# Proteome of wild-type Trypanosoma cruzi Dm28c cell-culture-derived trypomastigotes (rows 1–282 of 2257)

Trypanosoma cruzi is the protozoan parasite that causes Chagas disease. Trypomastigotes are its flagellated, non-dividing, infective stage; here they were harvested from infected cell cultures and analysed whole. This is the unmodified parental line of a study that deleted one copy of VPS23, a subunit of the ESCRT-I complex that sorts membrane proteins into the endosomal pathway.

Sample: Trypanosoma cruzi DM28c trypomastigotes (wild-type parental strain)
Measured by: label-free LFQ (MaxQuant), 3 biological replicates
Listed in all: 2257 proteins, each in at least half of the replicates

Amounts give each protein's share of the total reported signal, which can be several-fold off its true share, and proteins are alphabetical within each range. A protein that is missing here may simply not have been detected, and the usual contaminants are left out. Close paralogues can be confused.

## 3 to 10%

| gene | protein name |
| --- | --- |
| BCY84_05225 | alpha tubulin |
| BCY84_11039 | histone H2B |
| BCY84_15687 | beta-tubulin |

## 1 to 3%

| gene | description |
| --- | --- |
| BCY84_04890 | flagellar calcium-binding protein |
| BCY84_17382 | histone H2A |
| C4B63_188g164c | histone H4 |
| C4B63_46g74 | aminopeptidase |
| C4B63_58g104 | elongation factor 1-alpha |
| C4B63_6g578 | histone H3 |

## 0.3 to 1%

| gene | description |
| --- | --- |
| BCY84_02058 | tryparedoxin peroxidase |
| BCY84_02909 | glycosomal phosphoenolpyruvate carboxykinase |
| BCY84_08324 | nucleoside diphosphate kinase (NDPK1) |
| BCY84_10742 | heat shock protein 70 (hsp70) |
| BCY84_10987 | heat shock protein 85 |
| BCY84_13044 | pyruvate phosphate dikinase |
| BCY84_14264 | prostaglandin F2alpha synthase (TcPGFS) |
| BCY84_15087 | tryparedoxin 1 (TXN1) |
| BCY84_17462 | histone H2A |
| C4B63_10g291 | Paraflagellar rod protein 2 |
| C4B63_138g113c | calmodulin |
| C4B63_13g271 | fructose-bisphosphate aldolase, glycosomal |
| C4B63_148g27 | iron superoxide dismutase |
| C4B63_18g233 | glyceraldehyde 3-phosphate dehydrogenase |
| C4B63_19g183 | cyclophilin a |
| C4B63_26g286 | arginine kinase |
| C4B63_2g166c | kinetoplastid membrane protein 11 |
| C4B63_47g72 | enolase |
| C4B63_4g486 | glycosomal malate dehydrogenase |
| C4B63_4g64 | Mitochondrial ADP/ATP carrier protein 5 |
| C4B63_51g98 | conserved hypothetical protein |
| C4B63_52g313c | calpain-like cysteine peptidase |
| C4B63_55g48 | Paraflagellar rod protein 2 |
| C4B63_57g131 | glutamate dehydrogenase |
| C4B63_6g136 | heat shock protein 70 (hsp70) |
| C4B63_7g313 | amidinotransferase |
| C4B63_81g103 | chaperonin HSP60, mitochondrial precursor |

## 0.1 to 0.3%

| symbol | name |
| --- | --- |
| BCY84_04474 | polyubiquitin |
| BCY84_04760 | 60S ribosomal protein L5 |
| BCY84_06134 | 40S ribosomal protein S24E |
| BCY84_11226 | trans-sialidase |
| BCY84_11271 | unspecified product |
| BCY84_11446 | 2-aminoethylphosphonate:pyruvateaminotransferase-like protein |
| BCY84_11657 | unspecified product |
| BCY84_12118 | unspecified product |
| BCY84_13047 | unspecified product |
| BCY84_13054 | 60S ribosomal protein L28 |
| BCY84_14407 | unspecified product |
| BCY84_15246 | 60S ribosomal protein L13 |
| BCY84_16101 | elongation factor 2 |
| BCY84_16607 | glycerate kinase |
| BCY84_18157 | surface protein TolT |
| BCY84_18552 | kinesin |
| BCY84_18672 | nuclear segregation protein |
| BCY84_21229 | GTP-binding nuclear protein rtb2 |
| BCY84_21728 | unspecified product |
| C4B63_101g9 | sterol 24-c-methyltransferase |
| C4B63_10g1811c | cofilin/actin depolymerizing factor |
| C4B63_10g439 | heat shock protein 90 |
| C4B63_12g217 | 40S ribosomal protein S5 |
| C4B63_12g330 | ATP synthase subunit beta, mitochondrial |
| C4B63_13g236 | 40S ribosomal protein S18 |
| C4B63_141g33 | trans-sialidase, Group I |
| C4B63_148g4 | conserved hypothetical protein |
| C4B63_149g19 | peroxidoxin |
| C4B63_14g246 | microtubule-associated protein |
| C4B63_14g70 | flagellum targeting protein kharon1 |
| C4B63_16g155 | dehydrogenases/reductases (SDR) |
| C4B63_17g22 | Ras-related protein Rab4 |
| C4B63_17g54 | RNA-binding protein |
| C4B63_18g1141c | conserved hypothetical protein |
| C4B63_18g282 | reticulon domain protein |
| C4B63_18g293 | heat shock 70 kDa protein, mitochondrial precursor |
| C4B63_19g166 | eukaryotic translation initiation factor 5A |
| C4B63_207g13 | prostaglandin F synthase |
| C4B63_20g319 | 25 kDa translation elongation factor 1-beta |
| C4B63_20g6 | D-isomer specific 2-hydroxyacid dehydrogenase-protein |
| C4B63_22g312 | phosphoglycerate kinase |
| C4B63_255g21 | calreticulin |
| C4B63_28g106 | malic enzyme |
| C4B63_28g114 | triosephosphate isomerase |
| C4B63_2g174 | polyadenylate-binding protein 1 |
| C4B63_2g354 | isopentenyl-diphosphate delta-isomerase |
| C4B63_2g433 | conserved hypothetical protein |
| C4B63_2g696 | 60S ribosomal protein L23 |
| C4B63_2g708 | Gim5A protein |
| C4B63_2g765 | cystathione gamma lyase |
| C4B63_30g168 | 60S ribosomal protein L19 |
| C4B63_30g190 | 60S ribosomal protein L23a |
| C4B63_32g211 | 60S ribosomal protein L12 |
| C4B63_32g217 | 2-amino-3-ketobutyrate coenzyme A ligase |
| C4B63_32g35 | translationally controlled tumor protein (TCTP) |
| C4B63_34g299 | Mitochondrial outer membrane protein porin |
| C4B63_351g33c | calpain-like cysteine peptidase |
| C4B63_35g79 | flagellar calcium-binding protein |
| C4B63_38g164 | 60S ribosomal protein L11 |
| C4B63_38g87 | 60S ribosomal protein L10 |
| C4B63_39g336 | S-adenosylhomocysteine hydrolase |
| C4B63_39g344 | 14-3-3 protein 1 |
| C4B63_403g6 | retrotransposon hot spot (RHS) protein |
| C4B63_40g189 | 40S ribosomal protein SA |
| C4B63_42g47 | Protein DJ-1 homolog B |
| C4B63_43g4 | 60S ribosomal protein L9 |
| C4B63_44g221 | cytoskeleton-associated protein CAP5.5 |
| C4B63_45g102 | 40S ribosomal protein S9 |
| C4B63_45g134 | ras-related protein RAB1A |
| C4B63_45g76 | 60S ribosomal protein L7a |
| C4B63_46g77 | 40S ribosomal protein S4 |
| C4B63_47g34 | mitochondrial malate dehydrogenase |
| C4B63_48g18 | 40S ribosomal protein S3 |
| C4B63_49g56 | I/6 autoantigen |
| C4B63_4g324 | aconitase |
| C4B63_4g84 | 40S ribosomal protein S2 |
| C4B63_51g192 | protein kinase A regulatory subunit |
| C4B63_51g844c | conserved hypothetical protein |
| C4B63_52g170 | cytoskeleton associated protein |
| C4B63_54g30 | 40S ribosomal protein S3A |
| C4B63_54g69 | aspartate aminotransferase |
| C4B63_55g287c | cytochrome c |
| C4B63_57g98 | succinyl-CoA ligase |
| C4B63_58g70 | hexokinase |
| C4B63_5g773 | Vacuolar protein sorting-associated protein 13 |
| C4B63_63g12 | protein disulfide isomerase 2 |
| C4B63_6g220 | glycosomal membrane protein |
| C4B63_6g321 | receptor for activated C kinase 1 |
| C4B63_70g95 | 14-3-3 protein 2 |
| C4B63_75g59 | 40S ribosomal protein S6 |
| C4B63_76g22 | cytoskeleton associated protein |
| C4B63_76g63 | 40S ribosomal protein S15 |
| C4B63_7g143 | Tubulin polymerization-promoting protein family member 2 |
| C4B63_7g210 | Ribonuclease P protein subunit p25-like protein |
| C4B63_7g344 | ribosomal protein L21E (60S) |
| C4B63_80g7 | 60S ribosomal protein L8 |
| C4B63_81g63 | glyceraldehyde 3-phosphate dehydrogenase, cytosolic |
| C4B63_81g67 | tyrosine aminotransferase |
| C4B63_83g62 | 60S ribosomal protein L13a |
| C4B63_84g160c | paraflagellar rod component |
| C4B63_84g36 | 60S ribosomal protein L6 |
| C4B63_85g83 | Eukaryotic initiation factor 4A-1 |
| C4B63_8g2656c | 10 kDa heat shock protein |
| C4B63_8g476 | 40S ribosomal protein S16 |
| C4B63_8g508 | protein disulfide isomerase |
| C4B63_8g556 | 60S ribosomal protein L7 |
| C4B63_91g38 | ATP synthase F1, alpha subunit |
| C4B63_93g76 | 40S ribosomal protein S11 |
| C4B63_97g18 | heat shock protein 110 |
| C4B63_9g412 | 40S ribosomal protein S13 |
| g18855.t1Thioredoxindomain-containingpro | g18855.t1Thioredoxin domain-containing protein |
| g20705.t1Mitochondrialprocessingpeptidas | g20705.t1Mitochondrial processing peptidase, beta subunit, putative |
| g2474.t1Putativetrans-sialidase | g2474.t1Putative trans-sialidase, Group II |
| g4449.t160SacidicribosomalproteinP2-B | g4449.t160S acidic ribosomal protein P2-B |

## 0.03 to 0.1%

| gene | protein |
| --- | --- |
| BCY84_00687 | 60S ribosomal protein L4 |
| BCY84_00854 | ama1 protein |
| BCY84_02145 | 40S ribosomal protein S21 |
| BCY84_03153 | calpain-like cysteine peptidase |
| BCY84_03280 | surface protein TolT (TolT) |
| BCY84_05029 | 40S ribosomal protein S8 |
| BCY84_05265 | trans-sialidase |
| BCY84_07010 | alanyl-tRNA synthetase |
| BCY84_11003 | thiol-dependent reductase 1,thiol |
| BCY84_11816 | surface antigen TASV,hypothetical protein |
| BCY84_12136 | SUMO1/Ulp2 CA, family C48 |
| BCY84_13534 | pyruvate dehydrogenase E1 beta subunit |
| BCY84_13539 | 3-oxo-5-alpha-steroid |
| BCY84_14163 | calmodulin,calcium-binding EF hand protein |
| BCY84_15251 | 6-phospho-1-fructokinase |
| BCY84_15258 | serine/threonine protein kinase,protein kinase |
| BCY84_17864 | ribosomal protein S20 |
| BCY84_18877 | unspecified product |
| BCY84_18924 | ribosomal protein l35a |
| BCY84_19634 | aspartate aminotransferase |
| BCY84_20433 | unspecified product |
| BCY84_21719 | 60S acidic ribosomal protein |
| BCY84_22771 | transaldolase |
| C4B63_10g404 | guanine deaminase |
| C4B63_10g406 | High mobility group protein TDP1 |
| C4B63_114g24 | carnitine O-acetyltransferase |
| C4B63_116g4 | P-type H+-ATPase |
| C4B63_11g8 | succinyl-CoA synthetase alpha subunit |
| C4B63_133g44 | 60S ribosomal protein L14 |
| C4B63_133g46 | cytosolic malate dehydrogenase |
| C4B63_137g5 | 40S ribosomal protein S17 |
| C4B63_13g112 | TPR-repeat-containing chaperone protein DNAJ |
| C4B63_13g1491c | ribosomal protein L24 |
| C4B63_13g241 | 40S ribosomal protein S10 |
| C4B63_13g350 | 3-ketoacyl-CoA reductase |
| C4B63_144g5 | trans-sialidase, Group I |
| C4B63_14g241 | trypanothione reductase |
| C4B63_14g62 | kinetoplast DNA-associated protein |
| C4B63_15g18 | NADH-dependent fumarate reductase |
| C4B63_162g33 | chaperonin TCP20 |
| C4B63_17g253 | Paraflagellar Rod Proteome Component 9 |
| C4B63_17g90 | T-complex protein 1, beta subunit |
| C4B63_18g164 | S-adenosylmethionine synthetase |
| C4B63_18g2 | L-threonine 3-dehydrogenase |
| C4B63_18g210 | conserved hypothetical protein |
| C4B63_19g101 | U-rich RNA-binding protein UBP-2 |
| C4B63_19g185 | isocitrate dehydrogenase |
| C4B63_19g692c | dynein light chain |
| C4B63_19g76 | conserved hypothetical protein |
| C4B63_1g480 | trans-sialidase, Group V |
| C4B63_20g137 | leucine-rich repeat protein (LRRP) |
| C4B63_20g178 | dihydrolipoyl dehydrogenase |
| C4B63_21g261 | isocitrate dehydrogenase |
| C4B63_21g298c | nuclear transport factor 2 |
| C4B63_22g163 | calpain cysteine peptidase |
| C4B63_22g178 | paralyzed flagella protein 16 |
| C4B63_23g147 | 40S ribosomal protein S15A |
| C4B63_24g1406c | 60S ribosomal protein L35 |
| C4B63_255g23 | TerD domain containing protein |
| C4B63_258g26 | conserved hypothetical protein |
| C4B63_25g237 | eukaryotic translation initiation factor 3 subunit b |
| C4B63_280g10 | prostaglandin F2alpha synthase |
| C4B63_28g107 | malic enzyme |
| C4B63_28g64 | aspartate aminotransferase |
| C4B63_297g15 | 60S ribosomal protein L18a |
| C4B63_2g229 | mitochondrial phosphate transporter |
| C4B63_2g30 | rieske iron-sulfur protein, mitochondrial precursor |
| C4B63_2g518 | 60S acidic ribosomal protein P0 |
| C4B63_2g558 | eukaryotic peptide chain release factor subunit 1 |
| C4B63_2g58 | ADP-ribosylation factor 1 |
| C4B63_30g144 | Cilia- and flagella-associated protein 52 |
| C4B63_30g940c | Histone H2B variant V |
| C4B63_32g225 | 3-hydroxy-3-methylglutaryl-CoA synthase |
| C4B63_32g46 | conserved hypothetical protein |
| C4B63_34g1195c | histone H4 |
| C4B63_34g1211c | conserved hypothetical protein |
| C4B63_354g26c | 60S acidic ribosomal protein P2 beta (H6.4) |
| C4B63_38g39 | actin 3 |
| C4B63_39g320 | transcription factor btf3 |
| C4B63_40g160 | conserved hypothetical protein |
| C4B63_41g205 | alanine aminotransferase |
| C4B63_42g242 | 2-hydroxy-3-oxopropionate reductase |
| C4B63_43g161 | ATP-dependent RNA helicase SUB2 |
| C4B63_43g196 | adenylate kinase 1 |
| C4B63_43g20c | 40S ribosomal protein S23 |
| C4B63_43g9 | serine carboxypeptidase (CBP1) |
| C4B63_47g23 | ascorbate peroxidase |
| C4B63_47g64 | ribosomal protein S25 |
| C4B63_48g168 |  |
| C4B63_49g329c | centrin-4 |
| C4B63_4g1330c | 40S ribosomal protein S27 |
| C4B63_4g146 | pyruvate kinase 2 |
| C4B63_4g178 | 60S ribosomal protein L10a |
| C4B63_4g182 | Serine/threonine-protein phosphatase 4 regulatory subunit 1 |
| C4B63_4g422 | C-terminal motor kinesin |
| C4B63_4g528 | proteasome regulatory non-ATP-ase subunit 9 |
| C4B63_4g534 | conserved hypothetical protein |
| C4B63_51g842c | Uncharacterized protein At2g34160 |
| C4B63_51g97 | 60S ribosomal protein L18 |
| C4B63_52g151 | ubiquitin/ribosomal protein S27a |
| C4B63_54g24 | ATP-dependent DEAD/H RNA helicase |
| C4B63_56g86 | methylthioadenosine phosphorylase |
| C4B63_5g776 | elongation factor 1-gamma (EF-1-gamma) |
| C4B63_61g73 | Acyl-CoA-binding domain-containing protein 5 |
| C4B63_63g282c | 40S ribosomal protein S12 |
| C4B63_63g37 | oligopeptidase b(fragment) |
| C4B63_63g46 | 2,3-bisphosphoglycerate-independent phosphoglycerate mutase |
| C4B63_69g151 | conserved hypothetical protein |
| C4B63_6g2375c | 40S ribosomal protein S14 |
| C4B63_6g256 | 2-oxoglutarate dehydrogenase, E2 component, dihydrolipoamide s |
| C4B63_75g392c | 60S ribosomal protein L36 |
| C4B63_77g74 | NADP-dependent alcohol hydrogenase |
| C4B63_7g233 | ribosomal protein S19 |
| C4B63_7g240 | ribosomal protein L3 |
| C4B63_7g72 | conserved hypothetical protein |
| C4B63_7g92 | thioredoxin |
| C4B63_81g53 | GTP-binding protein(fragment) |
| C4B63_83g73 | ribonucleoprotein p18, mitochondrial precursor |
| C4B63_85g45 | ribosomal protein S7 |
| C4B63_86g7 | Parkin coregulated gene protein homolog |
| C4B63_8g485 | glutathione peroxidase-like protein |
| C4B63_8g61 | heat shock protein 70 (hsp70) |
| C4B63_90g46 | cysteine synthase |
| C4B63_97g21 | 60S ribosomal protein L34 |
| C4B63_9g2158c | ribosomal protein L27 |
| C4B63_9g235 | RNA-binding protein |
| g14783.t1Putativemetacaspase | g14783.t1Putative metacaspase |
| g14789.t1Cysteinepeptidase | g14789.t1Cysteine peptidase |
| g15.t1Cystathioninebeta-synthase | g15.t1Cystathionine beta-synthase |
| g268.t1Putativetrans-sialidase | g268.t1Putative trans-sialidase, Group I |
| g5108.t1Putativeretrotransposonhotspot(R | g5108.t1Putative retrotransposon hot spot (RHS) protein_posiblePseudogene |
| g5425.t1Histidineammonia-lyase | g5425.t1Histidine ammonia-lyase |

Alpha- and beta-tubulin lead the list, followed by histones. Flagellar proteins such as the flagellar calcium-binding protein, paraflagellar rod protein 2 and KHARON1 are also abundant, as expected for a cell built around a long flagellum and a microtubule cytoskeleton. Glycosomal enzymes are prominent, including phosphoenolpyruvate carboxykinase, malate dehydrogenase, aldolase and hexokinase, along with pyruvate phosphate dikinase. Trans-sialidase and retrotransposon hot spot proteins come from large multicopy gene families, so each entry may pool several closely related members.